**Homo sapiens LAMTOR2 Ragulator complex protein LAMTOR2 (entries 1 to 216 of 648)**

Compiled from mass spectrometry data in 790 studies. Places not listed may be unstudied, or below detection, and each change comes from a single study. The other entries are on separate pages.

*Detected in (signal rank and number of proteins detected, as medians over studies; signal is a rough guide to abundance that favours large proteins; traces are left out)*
  iPSC-derived dopaminergic neurons; #620 of 8800 (1 study)
  hepatocyte-like cells; #470 of 3300 (1 study)
  jejunal enteroids; #820 of 6700 (1 study)
  glioblastoma primary cells; #570 of 3200 (1 study)
  NT2-D1 cells; #720 of 4800 (1 study)
  microglia; #990 of 7200 (1 study)
  neurons; #920 of 5800 (1 study)
  iPSC-derived microglia; #840 of 4800 (4 studies, 750 to 1100)
  double-positive cells; #960 of 5800 (1 study)
  tumor-associated macrophages; #890 of 4700 (2 studies, 660 to 1100)
  skin organoid epidermis; #1100 of 7100 (1 study)
  iPSC-derived midbrain dopaminergic neurons; #1100 of 6800 (2 studies, 1000 to 1200)
  circulating osteoprogenitor cells; #740 of 2900 (1 study)
  H460 cells; #1200 of 6500 (1 study)
  DKFZ-BT40 cells; #1100 of 5600 (1 study)
  DKFZ-BT66 cells; #1100 of 5700 (1 study)
  brain organoids (Homo sapiens with Oropouche virus); #1100 of 5200 (1 study)
  macrophages; #980 of 3900 (1 study)
  iPSC-derived macrophages; #1100 of 4500 (4 studies, 480 to 2000)
  amniotic fluid cells; #840 of 2700 (1 study)
  aortic smooth muscle cells; #1200 of 5300 (1 study)
  bile duct; #1100 of 4600 (1 study)
  iPSC-derived midbrain progenitor cells; #1300 of 6700 (1 study)
  neural progenitor cells; #1300 of 6500 (4 studies, 620 to 4000)
  NCI-H660 cells; #1600 of 9500 (1 study)
  SCC-25 cells; #960 of 3300 (1 study)
  semen; #720 of 1800 (1 study)
  lung adenocarcinoma cells; #1500 of 7100 (2 studies, 1300 to 1600)
  retinal pigment epithelium; #1500 of 7100 (1 study)
  carotid atherosclerotic plaque; #1200 of 4400 (1 study)
  jejunal mucosa; #1400 of 6400 (1 study)
  iPSC-derived endothelial cells; #1500 of 6700 (1 study)
  mobilized peripheral blood CD34+ cells; #1600 of 8300 (1 study)
  leukemic stem/progenitor cells; #1600 of 7800 (1 study)
  peripheral blood AML blasts; #1400 of 5500 (1 study)
  pluripotent stem cells; #1400 of 5600 (1 study)
  A431 cells; #1700 of 7900 (3 studies, 1100 to 4400)
  A2780 cells; #1700 of 7300 (3 studies, 880 to 4000)
  peripheral blood leukemia cells; #1500 of 5600 (3 studies, 1400 to 2200)
  dermal fibroblasts; #1500 of 5700 (8 studies, middle half 1200 to 2300)
  MEL202 R625G-DEG cells; #1700 of 7900 (1 study)
  monocyte-derived macrophages; #1400 of 5000 (8 studies, middle half 1200 to 1700)
  HCA2 fibroblasts; #880 of 2000 (1 study)
  neutrophils; #1100 of 3200 (3 studies, 1000 to 2000)
  mature monocyte-derived dendritic cells (Homo sapiens with human herpesvirus 1); #1200 of 3800 (1 study)
  organotypic epidermis; #1700 of 6700 (1 study)
  valve interstitial cells; #1800 of 7600 (1 study)
  cardiac endothelial cells; #1900 of 8400 (1 study)
  jejunal enterocytes; #1600 of 6200 (1 study)
  lung; #1600 of 5800 (5 studies, 1500 to 3500)
  monocyte-derived mature dendritic cells (Homo sapiens with Human alphaherpesvirus 1); #1300 of 3900 (1 study)
  hepatic progenitor cells; #1200 of 3400 (1 study)
  skin fibroblasts; #1400 of 4400 (5 studies, 860 to 3400)
  SK-N-BE(2)-C cells; #1500 of 4700 (1 study)
  HL-60 cells; #1600 of 5300 (3 studies, 820 to 4000)
  acute myeloid leukemia cells; #1400 of 4300 (1 study)
  myospheres; #1100 of 2500 (1 study)
  OPM-2 cells; #2000 of 8100 (1 study)
  skin mast cells; #1200 of 2900 (1 study)
  iPSC-derived astrocytes; #1800 of 6800 (4 studies, 1000 to 2700)
  fibroblasts; #1700 of 6000 (4 studies, 1500 to 3600)
  telencephalic organoids; #1700 of 5900 (1 study)
  olfactory neuroepithelial cells; #1200 of 2900 (1 study)
  HMy2.C1R cells; #2000 of 7700 (1 study)
  aortic valve; #1400 of 3800 (1 study)
  adipose tissue mast cells; #1200 of 3000 (1 study)
  teratoma; #1300 of 3400 (1 study)
  blood neutrophils; #1400 of 3900 (8 studies, middle half 1100 to 1500)
  NUGC-4 cells; #1100 of 2300 (1 study)
  LP-1 cells; #2100 of 8100 (1 study)
  BJ fibroblasts; #1200 of 2500 (1 study)
  liver endothelial cells; #2200 of 8400 (1 study)
  skin-derived mast cells; #1500 of 4100 (1 study)
  coronary artery smooth muscle cells; #1400 of 3600 (2 studies, 1100 to 1800)
  N/TERT-1 keratinocytes; #2000 of 6900 (1 study)
  monocyte-derived mature dendritic cells (Homo sapiens with Human alphaherpesvirus 2); #1500 of 3900 (1 study)
  EBC-1 cells; #2100 of 7100 (1 study)
  skeletal muscle myotubes; #1400 of 3400 (2 studies, 740 to 2100)
  chronic lymphocytic leukemia cells; #1600 of 4000 (2 studies, 1300 to 1900)
  peripheral blood leukocytes; #1600 of 4100 (1 study)
  THP-1 macrophages; #1700 of 4900 (7 studies, 570 to 4100)
  aortic endothelial cells; #2300 of 8600 (1 study)
  MFM223 and MDA-MB-231 cells; #2100 of 6900 (1 study)
  articular chondrocytes; #2100 of 7200 (1 study)
  monocyte-derived mature dendritic cells; #1600 of 3900 (1 study)
  gingival fibroblasts (Homo sapiens with Human alphaherpesvirus 1); #1800 of 5200 (1 study)
  iPSC-derived neurons; #2100 of 6600 (5 studies, 1400 to 2800)
  AML cells; #1900 of 5800 (4 studies, 1500 to 2200)
  1411H cells; #1200 of 2100 (1 study)
  LPS141 cells; #2100 of 6600 (1 study)
  CD34+ bone marrow cells; #1700 of 4100 (1 study)
  LS174T cells; #1800 of 4700 (2 studies, 1200 to 2400)
  adipose-derived stem cells; #1400 of 3100 (1 study)
  breast; #2200 of 7300 (1 study)
  IMR-90 cells; #2200 of 7500 (1 study)
  mature monocyte-derived dendritic cells; #1600 of 3800 (1 study)
  HPAC cells; #2000 of 6100 (1 study)
  epidermis of skin equivalent; #1600 of 3700 (1 study)
  stratum corneum; #1600 of 3500 (1 study)
  cancer-associated fibroblasts; #2200 of 6700 (2 studies, 1800 to 2500)
  monocyte-derived dendritic cells; #1200 of 2100 (1 study)
  skin; #1800 of 4500 (4 studies, 1300 to 2500)
  bone marrow leukemic blasts; #1200 of 2200 (1 study)
  glioblastoma cells; #2200 of 6800 (4 studies, 1300 to 3100)
  intermediate monocytes; #1700 of 4100 (1 study)
  TT cells; #2400 of 8100 (1 study)
  adrenal medulla; #1300 of 2400 (1 study)
  blood outgrowth endothelial cells; #2400 of 8300 (1 study)
  thyroid; #1200 of 2000 (2 studies, 1000 to 1400)
  hippocampus; #1700 of 4100 (1 study)
  Capan-2 cells; #1900 of 4900 (1 study)
  blood platelets; #1500 of 3200 (3 studies, 1300 to 1800)
  mature monocyte-derived dendritic cells (Homo sapiens with human herpesvirus 2); #1700 of 3800 (1 study)
  293T cells (Homo sapiens with Severe acute respiratory syndrome coronavirus 2); #2400 of 7600 (1 study)
  keratinocytes; #1700 of 4000 (3 studies, 1600 to 3200)
  293T cells; #2400 of 7600 (1 study)
  bone marrow mesenchymal progenitor cells; #1600 of 3500 (1 study)
  LNCaP cells; #2200 of 6100 (6 studies, 1200 to 4100)
  iris; #1400 of 2800 (1 study)
  proximal tubular epithelial cells; #2200 of 6400 (1 study)
  CD4+ T cells; #2400 of 7700 (2 studies, 2400 to 2500)
  Huh7 cells (Homo sapiens with Severe acute respiratory syndrome coronavirus 2); #2400 of 7600 (1 study)
  colorectal tumor; #2300 of 7000 (2 studies, 2200 to 2400)
  liver metastasis; #2300 of 7000 (1 study)
  white matter; #1700 of 3600 (1 study)
  ChiPS4 cells; #1700 of 3900 (1 study)
  induced pluripotent stem cells; #2400 of 7700 (11 studies, middle half 2100 to 3500)
  KM12 cells; #2300 of 6700 (1 study)
  skin tumor; #2300 of 6500 (1 study)
  K029A cells; #2300 of 6600 (1 study)
  brain endothelial cells; #2600 of 8500 (1 study)
  hepatic stellate cells; #2300 of 6400 (1 study)
  H441 cells; #2500 of 7600 (3 studies, 1100 to 3500)
  SK-N-SH cells; #1600 of 3300 (1 study)
  Tig120 fibroblasts; #1700 of 3500 (1 study)
  QBI-293 cells; #2400 of 7000 (1 study)
  AGS cells; #2100 of 5300 (3 studies, 1400 to 4100)
  pancreatic duct-like organoids; #2100 of 5200 (2 studies, 1700 to 2400)
  CHLA-266 cells; #1500 of 2700 (1 study)
  AMO-1 cells; #2100 of 5300 (1 study)
  colorectal cancer organoids; #2300 of 6200 (1 study)
  CD8+ T cells; #1600 of 2900 (1 study)
  THP-1 cells; #2000 of 5000 (12 studies, middle half 1500 to 3000)
  MEG-01 cells; #2500 of 7300 (2 studies, 2200 to 2700)
  femoral artery; #1800 of 3600 (1 study)
  Flp-In 293 cells; #2500 of 7700 (1 study)
  lung microvascular endothelial cells; #2000 of 4600 (1 study)
  HAP1 cells; #2500 of 7100 (9 studies, middle half 2000 to 3300)
  HPNE cells; #2100 of 4900 (1 study)
  cholangiocytes; #2500 of 7500 (1 study)
  frontal cortex; #2200 of 5500 (2 studies, 2100 to 2300)
  interventricular septum; #2200 of 5400 (1 study)
  SW1463 cells; #2800 of 8600 (1 study)
  occipital artery; #1900 of 4200 (1 study)
  frontal lobe; #1600 of 2900 (1 study)
  peripheral blood mononuclear cells; #2300 of 6100 (4 studies, 970 to 4000)
  platelets; #1800 of 3500 (4 studies, 730 to 2400)
  rectal cancer; #1900 of 4000 (1 study)
  SK-MEL-2 cells; #2400 of 6600 (1 study)
  bone marrow mesenchymal stromal cells; #2100 of 4800 (2 studies, 1300 to 2800)
  Huh7 cells; #2600 of 7400 (9 studies, middle half 2000 to 3400)
  right atrial appendage; #1900 of 3900 (1 study)
  HSC-6 cells; #1700 of 3200 (1 study)
  coronary artery endothelial cells; #2100 of 4800 (2 studies, 1700 to 2400)
  adipocytes; #1800 of 3700 (2 studies, 1800 to 1900)
  iPSC-derived neural cells; #2800 of 8300 (1 study)
  differentiated neural progenitor cells; #2300 of 5900 (1 study)
  kidney endothelial cells; #2800 of 8500 (1 study)
  cardiac microtissue; #1700 of 3300 (1 study)
  cerebral organoids; #2400 of 6500 (6 studies, 1900 to 3700)
  SK-N-SH cells (Homo sapiens with West Nile virus); #1700 of 3200 (1 study)
  kidney cortex; #2100 of 4600 (2 studies, 1500 to 2600)
  induced neurons; #2600 of 7000 (4 studies, 1500 to 3600)
  cerebellum; #1600 of 2900 (1 study)
  pancreatic tumor; #2800 of 8200 (2 studies, 2600 to 3000)
  HPAF-II cells; #2200 of 4900 (1 study)
  neural stem cells; #2800 of 8400 (2 studies, 1800 to 3800)
  MM.1S cells; #2300 of 5600 (8 studies, middle half 1900 to 2900)
  lung endothelial cells; #2900 of 8500 (1 study)
  iPSC-derived neuronal cells; #2700 of 7600 (1 study)
  kidney tubular epithelial cells; #3000 of 9200 (1 study)
  ovarian tumor; #2700 of 7300 (3 studies, 1900 to 2900)
  HEL cells; #2300 of 5500 (1 study)
  placenta barrier model; #2600 of 7000 (1 study)
  high-grade glioma; #2100 of 4600 (1 study)
  K562 cells; #2400 of 5900 (17 studies, middle half 1800 to 2900)
  KYSE-270 cells; #2800 of 8300 (1 study)
  thyroid gland; #2000 of 4100 (2 studies)
  T cells; #1700 of 3000 (3 studies, 1300 to 3400)
  mesangial cells; #2600 of 6800 (1 study)
  trophectoderm-like cells; #2900 of 8600 (1 study)
  sputum; #1600 of 2600 (1 study)
  brown adipocytes; #1700 of 3100 (1 study)
  iPSC-derived podocytes; #1800 of 3400 (1 study)
  BE(2)-C cells; #2700 of 7400 (1 study)
  MCF-7 cells; #2500 of 6100 (18 studies, middle half 1800 to 2900)
  BT12 cells; #1500 of 2400 (1 study)
  brainstem organoids; #1700 of 3000 (1 study)
  cardiac organoids; #2300 of 5200 (2 studies, 2000 to 2600)
  MOLM-13 cells; #2400 of 5800 (3 studies, 1700 to 3800)
  SK-N-SH cells (Homo sapiens with Japanese encephalitis virus); #1800 of 3200 (1 study)
  HepaRG cells; #1500 of 2200 (2 studies, 1400 to 1600)
  LS1034 cells; #2800 of 7900 (1 study)
  AML blasts; #2400 of 5800 (2 studies, 1700 to 3200)
  SUM159PT cells; #2400 of 5600 (3 studies, 950 to 3800)
  LUHMES cells; #2200 of 4700 (2 studies, 1500 to 2900)
  NB1 cells; #2900 of 8300 (2 studies, 2100 to 3800)
  SUP-T1 cells; #1800 of 3100 (1 study)
  anterior lens capsule; #2400 of 5500 (1 study)
  NALM-6 cells; #2900 of 8100 (1 study)
  RD cells; #2800 of 7700 (2 studies, 2700 to 3000)
  tumor pericytes; #2400 of 5600 (1 study)
  THP-1 cells (Homo sapiens with Semliki Forest virus); #2300 of 4900 (1 study)
  monocytes; #1900 of 3400 (2 studies, 1300 to 2500)
  Hs 766T cells; #1700 of 2700 (1 study)
  intestinal organoid monolayers (Homo sapiens with microbial community); #2600 of 6300 (1 study)